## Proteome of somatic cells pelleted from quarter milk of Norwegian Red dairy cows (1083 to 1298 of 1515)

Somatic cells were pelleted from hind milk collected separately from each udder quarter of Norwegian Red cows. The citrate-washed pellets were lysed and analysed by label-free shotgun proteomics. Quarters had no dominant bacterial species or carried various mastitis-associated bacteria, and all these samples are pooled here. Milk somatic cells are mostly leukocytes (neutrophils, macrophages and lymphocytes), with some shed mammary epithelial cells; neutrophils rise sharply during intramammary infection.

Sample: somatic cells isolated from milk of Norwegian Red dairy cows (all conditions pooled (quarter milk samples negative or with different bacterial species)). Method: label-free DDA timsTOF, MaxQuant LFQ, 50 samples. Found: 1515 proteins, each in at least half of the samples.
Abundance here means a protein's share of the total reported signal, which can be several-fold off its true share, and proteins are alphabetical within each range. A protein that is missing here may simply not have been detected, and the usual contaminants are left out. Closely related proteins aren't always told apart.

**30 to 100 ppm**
  Alanine--tRNA ligase (AARS)
  Acetyl-coenzyme A synthetase (AceCS2)
  Ras-related protein Rab (ADGB)
  Proteasomal ubiquitin receptor ADRM1 (ADRM1)
  Glycogen debranching enzyme (AGL)
  AHA1, activator of heat shock 90kDa protein ATPase homolog 1 (Yeast) (AHSA1)
  Aldehyde dehydrogenase family 16 member A1 (ALDH16A1)
  Ankyrin repeat domain 44 (ANKRD44)
  Apolipoprotein A-IV (APOA4)
  ADP-ribosylation factor-like protein 1 (ARL1)
  Armadillo repeat containing 10 (ARMC10)
  V-type proton ATPase 116 kDa subunit a 1 (ATP6V0A1)
  Basigin (BSG)
  Carbonic anhydrase 4 (CA4)
  Calcyclin-binding protein (CACYBP)
  MICOS complex subunit MIC19 (CHCHD3)
  Creatine kinase B-type (CKB)
  Fibronectin type-III domain-containing protein (CRLF3)
  NADH-cytochrome b5 reductase 1 (CYB5R1)
  CYFIP-related Rac1 interactor A (CYRIA)
  CXXC motif containing zinc binding protein (CZIB)
  sn-1-specific diacylglycerol lipase (DAGLB)
  RNA helicase (DDX6)
  Dehydrogenase/reductase (SDR family) member 7 (DHRS7)
  Eukaryotic translation initiation factor 3 subunit H (EIF3H)
  Eukaryotic translation initiation factor 3 subunit I (EIF3I)
  Eukaryotic translation initiation factor 3 subunit L (EIF3L)
  Eukaryotic translation initiation factor 4B (EIF4B)
  Engulfment and cell motility 1 (ELMO1)
  ELMO domain-containing protein 2 (ELMOD2)
  EWS RNA binding protein 1 (EMID1)
  EMAP like 2 (EML2)
  Protein 4.1 (EPB41)
  Epoxide hydrolase (EPHX1)
  ERO1-like protein alpha (ERO1A)
  FGD1 family, member 3 (FGD3)
  Mitochondrial fission 1 protein (FIS1)
  RNA-binding protein FUS (FUS)
  GCN1 activator of EIF2AK4 (GCN1)
  Glycerol kinase (GK)
  Glutaredoxin-3 (GLRX3)
  Guanine nucleotide-binding protein G(I)/G(S)/G(O) subunit gamma-5 (GNG5)
  Golgi phosphoprotein 3 (GOLPH3)
  Phospholipid hydroperoxide glutathione peroxidase (GPX4)
  G protein-coupled receptor kinase (GRK6)
  Adenosine 5'-monophosphoramidase HINT1 (HINT1)
  Histocompatibility minor 13 (HM13)
  isoleucine--tRNA ligase (IARS1)
  Interferon-induced protein with tetratricopeptide repeats 2 (IFIT2)
  Importin 5 (IPO5)
  Importin 7 (IPO7)
  Integrin alpha-L (ITGAL)
  Integral membrane protein 2B (ITM2B)
  Galectin-9 (LGALS9)
  Leucine-rich repeat-containing protein 59 (LRRC59)
  Leucine rich repeat containing 8 VRAC subunit A (LRRC8A)
  Mitogen-activated protein kinase 14 (MAPK14)
  Methionine--tRNA ligase, cytoplasmic (MARS1)
  S-adenosylmethionine synthase (MAT2A)
  Myosin IXB (MYO9B)
  NADH dehydrogenase [ubiquinone] 1 alpha subcomplex subunit 9, mitochondrial (NDUFA9)
  NADH dehydrogenase [ubiquinone] flavoprotein 1, mitochondrial (NDUFV1)
  Niban apoptosis regulator 2 (NIBAN2)
  small monomeric GTPase (NRAS)
  2-oxoglutarate dehydrogenase complex component E1 (OGDH)
  Oxysterol-binding protein (OSBPL10)
  Factor XIIa inhibitor (P50448)
  3-phosphoadenosine 5-phosphosulfate synthase 2 (PAPSS2)
  Pyruvate carboxylase, mitochondrial (PC)
  PCDHGA2 protein (PCDHGA2)
  Inorganic pyrophosphatase (PPA1)
  Protein phosphatase, Mg2+/Mn2+ dependent 1F (PPM1F)
  cAMP-dependent protein kinase type II-alpha regulatory subunit (PRKAR2A)
  Protein kinase C eta type (PRKCH)
  Serine protease 8 (PRSS8)
  Proteasome subunit beta type-8 (PSMB8)
  26S proteasome regulatory subunit 6B (PSMC4)
  26S proteasome non-ATPase regulatory subunit 4 (PSMD4)
  Paraspeckle component 1 (PSPC1)
  Polypyrimidine tract binding protein 3 (PTBP3)
  non-specific protein-tyrosine kinase (PTK2B)
  Serine/threonine-protein phosphatase 2A activator (PTPA)
  Tyrosine-protein phosphatase non-receptor type 12 (PTPN12)
  RAB11 family interacting protein 1 (RAB11FIP1)
  Ran-specific GTPase-activating protein (RANBP1)
  RAS p21 protein activator 4B (RASA4B)
  RNA binding motif protein 39 (RBM39)
  Large ribosomal subunit protein uL14 (RPL23)
  Large ribosomal subunit protein eL43 (RPL37A)
  Small ribosomal subunit protein uS8 (RPS15A)
  Small ribosomal subunit protein eS17 (RPS17)
  Small ribosomal subunit protein eS7 (RPS7)
  RAS related 2 (RRAS2)
  SCARB2 protein (SCARB2)
  Alpha-1-antiproteinase (SERPINA1)
  Sideroflexin-1 (SFXN1)
  Endophilin-A2 (SH3GL1)
  Tricarboxylate transport protein, mitochondrial (SLC25A1)
  Mitochondrial 2-oxoglutarate/malate carrier protein (SLC25A11)
  Solute carrier family 5 member 9 (SLC5A9)
  Structural maintenance of chromosomes protein 1A (SMC1A)
  Sorting nexin-5 (SNX5)
  SPN protein (SPN)
  Sequestosome 1 (SQSTM1)
  Serine/arginine-rich splicing factor 6 (SRSF6)
  STK38L protein (STK38L)
  Transporter 1, ATP binding cassette subfamily B member (TAP1)
  TAR DNA-binding protein 43 (TARDBP)
  Thymocyte selection associated family member 2 (THEMIS2)
  Triokinase/FMN cyclase (TKFC)
  Tumor necrosis factor alpha-induced protein 8 (TNFAIP8)
  Transportin-1 (TNPO1)
  Target of myb1 (Chicken)-like 1 (TOM1L1)
  Mitochondrial import receptor subunit TOM40 homolog (TOMM40)
  Transthyretin (TTR)
  NEDD8-conjugating enzyme Ubc12 (UBE2M)
  Ubiquitin carboxyl-terminal hydrolase isozyme L3 (UCHL3)
  ubiquitinyl hydrolase 1 (USP9X)
  Valine--tRNA ligase (VARS1)
  Vacuolar protein sorting-associated protein 28 homolog (VPS28)
  Vacuolar protein sorting-associated protein 29 (VPS29)
  Actin-binding protein WASF2 (WASF2)
  WAS/WASL interacting protein family member 1 (WIPF1)
  Tyrosine--tRNA ligase, cytoplasmic (YARS1)

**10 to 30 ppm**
  P-type domain-containing protein (A0A4W2H9Q2)
  Abl interactor 1 (ABI1)
  Methylmalonate-semialdehyde/malonate-semialdehyde dehydrogenase [acylating], mitochondrial (ALDH6A1)
  THO complex subunit 4 (ALYREF)
  AP-3 complex subunit beta-1 (AP3B1)
  AP-3 complex subunit delta-1 (AP3D1)
  Probable phospholipid-transporting ATPase IA (ATP8A1)
  Carbamoyl-phosphate synthetase 2, aspartate transcarbamylase, and dihydroorotase (CAD)
  Caspase-1 (Casp1)
  Charged multivesicular body protein 2b (CHMP2B)
  Charged multivesicular body protein 6 (CHMP6)
  CAP-Gly domain-containing protein (CLIP1)
  Ciliary neurotrophic factor receptor subunit alpha (CNTFR)
  Coatomer subunit zeta-1 (COPZ1)
  Alpha-crystallin B chain (CRYAB)
  Cullin 3 (CUL3)
  L-xylulose reductase (DCXR)
  ATP-dependent RNA helicase DDX1 (DDX1)
  ATP-dependent RNA helicase DDX19A (DDX19A)
  Dehydrogenase/reductase SDR family member 12 (DHRS12)
  RNA helicase (DHX15)
  DnaJ homolog subfamily B member 11 (DNAJB11)
  Dedicator of cytokinesis 8 (DOCK8)
  Dihydropyrimidinase-related protein 2 (DPYSL2)
  Eukaryotic translation initiation factor 1 (EIF1)
  Eukaryotic translation initiation factor 3 subunit F (EIF3F)
  Eukaryotic translation initiation factor 3 subunit M (EIF3M)
  Eukaryotic translation initiation factor 4 gamma 1 (EIF4G1)
  Tyrosine-protein kinase (FES)
  Cyclin G associated kinase (GAK)
  Galactokinase (GALK1)
  Galactokinase 2 (GALK2)
  GTPase-activating protein and VPS9 domain-containing protein 1 (GAPVD1)
  GATA zinc finger domain containing 2A (GATAD2A)
  Lysosomal acid glucosylceramidase (GBA1)
  Gamma-glutamylcyclotransferase (GGCT)
  Aspartate aminotransferase, cytoplasmic (GOT1)
  Gephyrin (GPHN)
  GRIP1 associated protein 1 (GRIPAP1)
  Glutathione synthetase (GSS)
  Uncharacterized protein (IFIT3)
  Scaffold protein ILK (ILK)
  KH RNA binding domain containing, signal transduction associated 1 (KHDRBS1)
  Lymphocyte cytosolic protein 2 (SH2 domain containing leukocyte protein of 76kDa) (LCP2)
  Mitochondrial proton/calcium exchanger protein (LETM1)
  Galectin-1 (LGALS1)
  LRAT domain containing 2 (LRATD2)
  LPS responsive beige-like anchor protein (LRBA)
  Low density lipoprotein receptor-related protein associated protein 1 (LRPAP1)
  Dual specificity mitogen-activated protein kinase kinase 1 (MAP2K1)
  Methyl-CpG-binding protein 2 (MECP2)
  Methylthioribose-1-phosphate isomerase (MRI1)
  Metadherin (MTDH)
  NHL repeat-containing protein 2 (NHLRC2)
  NLR family CARD domain-containing protein 4 (NLRC4)
  NOP58 ribonucleoprotein (NOP58)
  Oxysterol-binding protein (OSBPL1A)
  phosphoenolpyruvate carboxykinase (GTP) (PCK2)
  6-phosphogluconolactonase (PGLS)
  Phosphatidylinositol transfer protein beta isoform (PITPNB)
  Phosphopantothenoylcysteine synthetase (PPCS)
  Protein phosphatase 1 regulatory subunit 7 (PPP1R7)
  Serine/threonine-protein phosphatase 2A 56 kDa regulatory subunit (PPP2R5A)
  Pre-mRNA-processing factor 19 (PRPF19)
  Serine protease 23 (PRSS23)
  26S proteasome non-ATPase regulatory subunit 6 (PSMD6)
  Purine rich element binding protein A (PURA)
  Ras-related protein Rap-1A (RAP1A)
  Protein RER1 (RER1)
  Regulator of G-protein signaling 19 (RGS19)
  Small ribosomal subunit protein eS12 (RPS12)
  Small ribosomal subunit protein uS10 (RPS20)
  Deoxynucleoside triphosphate triphosphohydrolase SAMHD1 (SAMHD1)
  Secretory carrier-associated membrane protein 3 (SCAMP3)
  Sec1 family domain containing 1 (SCFD1)
  SEC63 homolog, protein translocation regulator (SEC63)
  Semaphorin-3C (SEMA3C)
  Endophilin-B1 (SH3GLB1)
  S-phase kinase-associated protein 1 (SKP1)
  SWI/SNF related, matrix associated, actin dependent regulator of chromatin, subfamily a, member 5 (SMARCA5)
  Sorting nexin-27 (SNX27)
  Signal recognition particle subunit SRP68 (SRP68)
  Serrate RNA effector molecule homolog (SRRT)
  TRAF3-interacting JNK-activating modulator (T3JAM)
  Serine/threonine-protein kinase TAO3 (TAOK3)
  Transmembrane channel-like protein (TMC5)
  Tropomyosin alpha-1 chain (TPM1)
  Thiopurine S-methyltransferase (TPMT)
  Ubiquitin conjugation factor E4 A (UBE4A)
  UBX domain-containing protein 4 (UBXN4)
  Vacuolar protein sorting-associated protein VTA1 homolog (VTA1)
  WD repeat and FYVE domain-containing protein 1 (WDFY1)